== MGAL_10B043772 (protein disulfide-isomerase), Mytilus galloprovincialis [A0A8B6FXU3] ==

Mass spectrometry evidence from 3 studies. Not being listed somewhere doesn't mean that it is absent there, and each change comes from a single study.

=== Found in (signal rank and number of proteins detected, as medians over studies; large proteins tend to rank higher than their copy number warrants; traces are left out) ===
- oocytes: no. 190 of 2700 (1 study)
- hemocytes: no. 180 of 1100 (1 study)
- gill: no. 360 of 3600 (1 study)